Proteome of Streptomyces coelicolor M145 mycelium during exponential growth in batch fermentation (rows 1–193 of 1745)

Streptomyces coelicolor M145 is the standard laboratory strain of this soil actinobacterium and makes several pigmented antibiotics. It was grown in batch fermenters on a medium with glucose and glutamate, in which phosphate runs out about 35 h after inoculation, triggering a switch to secondary metabolism. Mycelium was sampled at 21 h, during growth and well before phosphate depletion.

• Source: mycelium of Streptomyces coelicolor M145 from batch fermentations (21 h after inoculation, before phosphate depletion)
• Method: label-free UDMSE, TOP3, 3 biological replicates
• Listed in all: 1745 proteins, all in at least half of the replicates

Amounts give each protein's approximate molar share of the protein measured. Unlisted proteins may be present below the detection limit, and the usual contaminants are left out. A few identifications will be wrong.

• groEL1 – Chaperonin GroEL 1 [P40171] [6500 ppm]
• scoF – Cold shock protein ScoF [P48859] [6100 ppm]
• gap – Glyceraldehyde-3-phosphate dehydrogenase [Q9Z518] [6100 ppm]
• tuf1 – Elongation factor Tu-1 [P40174] [5900 ppm]
• SCO3899 – Myo-inositol-1-phosphate synthase GAPDH-like domain-containing protein [5700 ppm]
• SCO4505 – cold shock protein [5300 ppm]
• rplB – Large ribosomal subunit protein uL2 [Q9L0D7] [5100 ppm]
• eno1 – Enolase 1 [Q9F2Q3] [5000 ppm]
• rplF – Large ribosomal subunit protein uL6 [P46786] [5000 ppm]
• groES – Co-chaperonin GroES [P0A345] [5000 ppm]
• rplN – Large ribosomal subunit protein uL14 [Q9L0D0] [4900 ppm]
• glnA – Glutamine synthetase [P15106] [4800 ppm]
• SCO4809 – succinyl CoA synthetase alpha chain [4700 ppm]
• rpsB – Small ribosomal subunit protein uS2 [O31212] [4700 ppm]
• SCO2210 – glutamine synthetase [4700 ppm]
• SCO5477 – putative oligopeptide-binding lipoprotein [4700 ppm]
• atpA – ATP synthase subunit alpha [Q9K4D5] [4600 ppm]
• rpsM – Small ribosomal subunit protein uS13 [O86773] [4500 ppm]
• rplO – Large ribosomal subunit protein uL15 [P46787] [4400 ppm]
• rplS – Large ribosomal subunit protein bL19 [P0A477] [4400 ppm]
• rplR – Large ribosomal subunit protein uL18 [P46788] [4400 ppm]
• fusA – Elongation factor G 1 [P40173] [4400 ppm]
• groEL2 – Chaperonin GroEL 2 [Q9KXU5] [4400 ppm]
• SCO5776 – glutamate binding protein [4300 ppm]
• rplE – Large ribosomal subunit protein uL5 [Q9L0C8] [4300 ppm]
• SCO1998 – 30S ribosomal protein S1 [4300 ppm]
• dnaK – Chaperone protein DnaK [Q05558] [4300 ppm]
• rpsO – Small ribosomal subunit protein uS15 [O86655] [4200 ppm]
• ilvC1 – Ketol-acid reductoisomerase (NADP(+)) 1 [Q9Z565] [4200 ppm]
• SCO4645 – aspartate aminotransferase [4200 ppm]
• rplA – Large ribosomal subunit protein uL1 [P48950] [4100 ppm]
• rplI – Large ribosomal subunit protein bL9 [Q9X8U5] [4000 ppm]
• rplJ – Large ribosomal subunit protein uL10 [P41103] [4000 ppm]
• SCO2180 – putative dihydrolipoamide dehydrogenase [4000 ppm]
• rpoA – DNA-directed RNA polymerase subunit alpha [P60312] [4000 ppm]
• SCO4704 – 50S ribosomal protein L23 [4000 ppm]
• rpsE – Small ribosomal subunit protein uS5 [P46790] [3900 ppm]
• SCO4164 – putative thiosulfate sulfurtransferase [3900 ppm]
• SCO5178 – putative sulfurylase [3900 ppm]
• tsf – Elongation factor Ts [O31213] [3800 ppm]
• SCO5281 – putative 2-oxoglutarate dehydrogenase [3700 ppm]
• SCO5777 – glutamate uptake system ATP-binding protein [3700 ppm]
• rplC – Large ribosomal subunit protein uL3 [Q9L0E0] [3700 ppm]
• rplQ – Large ribosomal subunit protein bL17 [O86775] [3700 ppm]
• rplV – Large ribosomal subunit protein uL22 [Q9L0D5] [3600 ppm]
• SCO2736 – citrate synthase. [3600 ppm]
• rpsC – Small ribosomal subunit protein uS3 [Q9L0D4] [3600 ppm]
• rpsD – Small ribosomal subunit protein uS4 [Q9KXP5] [3500 ppm]
• tig – Trigger factor [Q9F314] [3500 ppm]
• SCO4837 – serine hydroxymethyltransferase [3500 ppm]
• SCO2008 – putative branched chain amino acid binding protein [3500 ppm]
• atpF – ATP synthase subunit b [Q9K4D7] [3500 ppm]
• sucC1 – Succinate--CoA ligase [ADP-forming] subunit beta 1 [Q9KY56] [3500 ppm]
• rspG – Small ribosomal subunit protein uS7 [Q9L0K4] [3500 ppm]
• SCO7510 – peptidyl-prolyl cis-trans isomerase [3500 ppm]
• rpsF – Small ribosomal subunit protein bS6 [Q9X8U2] [3400 ppm]
• rpsP – Small ribosomal subunit protein bS16 [O69879] [3400 ppm]
• rplM – Large ribosomal subunit protein uL13 [Q53874] [3300 ppm]
• atpD – ATP synthase subunit beta [P0A300] [3300 ppm]
• SCO4366 – putative phosphoserine aminotransferase [3300 ppm]
• rplD – Large ribosomal subunit protein uL4 [Q9L0D9] [3300 ppm]
• SCO2181 – putative dihydrolipoamide succinyltransferase [3200 ppm]
• rpsJ – Small ribosomal subunit protein uS10 [P66337] [3200 ppm]
• rpsI – Small ribosomal subunit protein uS9 [Q53875] [3200 ppm]
• rpoC – DNA-directed RNA polymerase subunit beta' [Q8CJT1] [3200 ppm]
• dapD – 2,3,4,5-tetrahydropyridine-2,6-dicarboxylate N-succinyltransferase [Q9X9V6] [3100 ppm]
• SCO5515 – probable D-3-phosphoglycerate dehydrogenase [3100 ppm]
• rpmE – Large ribosomal subunit protein bL31 [Q9K4E5] [3000 ppm]
• rplT – Large ribosomal subunit protein bL20 [O88058] [3000 ppm]
• leuB – 3-isopropylmalate dehydrogenase [O86504] [3000 ppm]
• rpoB – DNA-directed RNA polymerase subunit beta [Q9L0L0] [3000 ppm]
• metK – S-adenosylmethionine synthase [Q9L0Y3] [2900 ppm]
• rpsQ – Small ribosomal subunit protein uS17 [Q9L0D1] [2900 ppm]
• SCO4614 – Nucleotide-binding protein SCO4614 [Q9F2U7] [2900 ppm]
• rpmC – Large ribosomal subunit protein uL29 [Q9L0D2] [2900 ppm]
• ppa – Inorganic pyrophosphatase [Q9X8I9] [2900 ppm]
• SCO4252 – Phage tail protein [2800 ppm]
• SCO3375 – putative Lsr2-like protein [2800 ppm]
• SCO5999 – aconitase [2800 ppm]
• tpiA – Triosephosphate isomerase [Q9Z520] [2800 ppm]
• rpsL – Small ribosomal subunit protein uS12 [P0A4A3] [2800 ppm]
• rplK – Large ribosomal subunit protein uL11 [P0A463] [2800 ppm]
• rplU – Large ribosomal subunit protein bL21 [Q9L1I0] [2700 ppm]
• infB – Translation initiation factor IF-2 [Q8CJQ8] [2700 ppm]
• SCO4293 – putative threonine synthase [2600 ppm]
• ectD – Ectoine dioxygenase [Q93RV9] [2600 ppm]
• fba – Fructose-bisphosphate aldolase [Q9X8R6] [2600 ppm]
• SCO5396 – putative cellulose-binding protein [2500 ppm]
• SCO5113 – BldKB_ putative ABC transport system lipoprotein [2500 ppm]
• SCO4856 – putative succinate dehydrogenase flavoprotein subunit [2500 ppm]
• efp – Elongation factor P [Q9KXQ9] [2500 ppm]
• pnp – Polyribonucleotide nucleotidyltransferase [Q8CJQ6] [2500 ppm]
• rplP – Large ribosomal subunit protein uL16 [Q9L0D3] [2500 ppm]
• SCO5775 – glutamate permease [2500 ppm]
• SCO1935 – transketolase A [2500 ppm]
• rpsH – Small ribosomal subunit protein uS8 [P49399] [2500 ppm]
• infC – Translation initiation factor IF-3 [O88060] [2400 ppm]
• SCO3615 – putative aspartokinase [2400 ppm]
• SCO6124 – Uncharacterized protein [2400 ppm]
• tal2 – Transaldolase 2 [Q9XAC0] [2400 ppm]
• SCO4165 – DUF1416 domain-containing protein [2400 ppm]
• mdh – Malate dehydrogenase [Q9K3J3] [2300 ppm]
• rplX – Large ribosomal subunit protein uL24 [Q9L0C9] [2300 ppm]
• SCO5423 – pyruvate kinase [2300 ppm]
• ilvD – Dihydroxy-acid dehydratase [O69198] [2300 ppm]
• SCO2640 – aspartate semialdehyde dehydrogenase [2300 ppm]
• SCO6009 – solute-binding protein [2300 ppm]
• SCO7000 – isocitrate dehydrogenase [2200 ppm]
• SCO4077 – hypothetical protein SCD25.13 [2200 ppm]
• ctaC – Probable cytochrome c oxidase subunit 2 [Q9X814] [2200 ppm]
• SCO6531 – putative ATP/GTP binding protein [2200 ppm]
• SCO4277 – putative tellurium resistance protein [2200 ppm]
• SCO1489 – putative DNA-binding protein [2100 ppm]
• gpmA – 2,3-bisphosphoglycerate-dependent phosphoglycerate mutase [P33158] [2100 ppm]
• rplY – Large ribosomal subunit protein bL25 [Q9K3T9] [2100 ppm]
• infA – Translation initiation factor IF-1 [P60515] [2100 ppm]
• SCO1922 – putative ABC transporter ATP-binding subunit [2100 ppm]
• SCO3877 – putative 6-phosphogluconate dehydrogenase [2100 ppm]
• hup1 – DNA-binding protein HU 1 [P0A3H5] [2100 ppm]
• rpsR1 – Small ribosomal subunit protein bS18A [P66470] [2100 ppm]
• ectC – L-ectoine synthase [Q93RW0] [2100 ppm]
• atpH – ATP synthase subunit delta [Q9K4D6] [2100 ppm]
• rpmD – Large ribosomal subunit protein uL30 [P46789] [2100 ppm]
• SCO0681 – putative ferredoxin/ferredoxin-NADP reductase (putative secreted protein) [2100 ppm]
• chdC – Coproheme decarboxylase [O69830] [2100 ppm]
• rpmI – Large ribosomal subunit protein bL35 [O88059] [2000 ppm]
• ahcY – Adenosylhomocysteinase [Q9KZM1] [2000 ppm]
• pdxS – Pyridoxal 5'-phosphate synthase subunit PdxS [Q9L286] [2000 ppm]
• ptsH – Phosphocarrier protein HPr [O50515] [2000 ppm]
• SCO4509 – WXG100 family type VII secretion target [2000 ppm]
• SCO5032 – alkyl hydroperoxide reductase [2000 ppm]
• SCO2789 – glucosamine-fructose-6-phosphate aminotransferase [2000 ppm]
• clpP1 – ATP-dependent Clp protease proteolytic subunit 1 [Q9F315] [2000 ppm]
• SCO4770 – inosine 5' monophosphate dehydrogenase [2000 ppm]
• SCO2677 – putative ABC transpoter ATP-binding protein [1900 ppm]
• SCO3093 – putative hydrolase [1900 ppm]
• purH – Bifunctional purine biosynthesis protein PurH [Q9KY50] [1900 ppm]
• SCO3373 – putative Clp-family ATP-binding protease [1900 ppm]
• leuD – 3-isopropylmalate dehydratase small subunit [O86535] [1900 ppm]
• atpG – ATP synthase gamma chain [Q9K4D4] [1900 ppm]
• SCO3767 – Co-chaperone DjlA N-terminal domain-containing protein [1800 ppm]
• pgk – Phosphoglycerate kinase [Q9Z519] [1800 ppm]
• frr – Ribosome-recycling factor [O86770] [1800 ppm]
• SCO0641 – tellurium resistance protein [1800 ppm]
• aroC – Chorismate synthase [Q9KXQ4] [1800 ppm]
• SCO0247 – Sporulation protein [1800 ppm]
• SCO5357 – transcription termination factor Rho [1800 ppm]
• trpA – Tryptophan synthase alpha chain [O68816] [1800 ppm]
• SCO5646 – putative solute binding lipoprotein [1800 ppm]
• clpP2 – ATP-dependent Clp protease proteolytic subunit 2 [Q9ZH58] [1800 ppm]
• ndk – Nucleoside diphosphate kinase [P50589] [1800 ppm]
• pyrH – Uridylate kinase [O69913] [1700 ppm]
• gatA – Glutamyl-tRNA(Gln) amidotransferase subunit A [Q9Z580] [1700 ppm]
• rpmA – Large ribosomal subunit protein bL27 [Q9L1I1] [1700 ppm]
• SCO2368 – TerD domain-containing protein [1700 ppm]
• rpsS – Small ribosomal subunit protein uS19 [Q9L0D6] [1700 ppm]
• guaA – GMP synthase [glutamine-hydrolyzing] [Q9L0H2] [1700 ppm]
• SCO1638 – peptidyl-prolyl cis-trans isomerase [1700 ppm]
• SCO1082 – putative electron transfer flavoprotein_ beta subunit [1700 ppm]
• SCO3607 – putative secreted protein [1700 ppm]
• thiC – Phosphomethylpyrimidine synthase [Q9X9U0] [1700 ppm]
• SCO4294 – MoaD/ThiS family protein [1700 ppm]
• SCO6663 – transketolase B [1600 ppm]
• add1 – Adenosine deaminase 1 [Q9AK25] [1600 ppm]
• asnO – L-asparagine oxygenase [Q9Z4Z5] [1600 ppm]
• SCO5355 – threonine synthase [1600 ppm]
• SCO4232 – putative transcriptional factor regulator [1600 ppm]
• argG – Argininosuccinate synthase [P24532] [1600 ppm]
• tal1 – Transaldolase 1 [O88018] [1600 ppm]
• ssb2 – Single-stranded DNA-binding protein 2 [Q9X8U3] [1600 ppm]
• SCO1081 – putative electron transfer flavoprotein_ alpha subunit [1500 ppm]
• pepA – Probable cytosol aminopeptidase [Q9S2Q7] [1500 ppm]
• SCO4934 – putative lipoprotein [1500 ppm]
• glyQS – Glycine--tRNA ligase [Q9L2H9] [1500 ppm]
• SCO5111 – putative GTP-binding protein [1500 ppm]
• SCO6097 – sulfate adenylyltransferase subunit 1 [1500 ppm]
• purL – Phosphoribosylformylglycinamidine synthase subunit PurL [Q9RKK5] [1500 ppm]
• rplL – Large ribosomal subunit protein bL12 [P41102] [1500 ppm]
• SCO4295 – cold shock protein [1500 ppm]
• SCO2009 – putative branched chain amino acid transport permease [1500 ppm]
• SCO6310 – putative cytochrome P450 [1500 ppm]
• qcrB – Cytochrome bc1 complex cytochrome b subunit [Q9X806] [1500 ppm]
• SCO2314 – putative integral membrane protein [1500 ppm]
• SCO4328 – putative lipoprotein [1500 ppm]
• SCO1965 – putative export associated protein [1500 ppm]
• SCO1544 – Thioredoxin domain-containing protein [1500 ppm]
• nrdJ – Vitamin B12-dependent ribonucleotide reductase [O69981] [1500 ppm]
• aspS – Aspartate--tRNA ligase [Q9F323] [1500 ppm]
• SCO6482 – SRPBCC family protein [1500 ppm]
• SCO1254 – putative adenylosuccino lyase [1500 ppm]
• SCO2161 – Core domain-containing protein [1400 ppm]
• purQ – Phosphoribosylformylglycinamidine synthase subunit PurQ [Q9RKK6] [1400 ppm]
• SCO5584 – nitrogen regulatory protein P-II [1400 ppm]

The most abundant proteins are those of a growing bacterium: elongation factors Tu and G, many ribosomal proteins, the GroEL/GroES and DnaK chaperones, and glycolytic enzymes such as glyceraldehyde-3-phosphate dehydrogenase and enolase. Two cold shock proteins rank near the top, as do glutamine synthetases and the glutamate binding and uptake proteins SCO5776 and SCO5777, in keeping with glutamate as a main nitrogen and carbon source in the medium.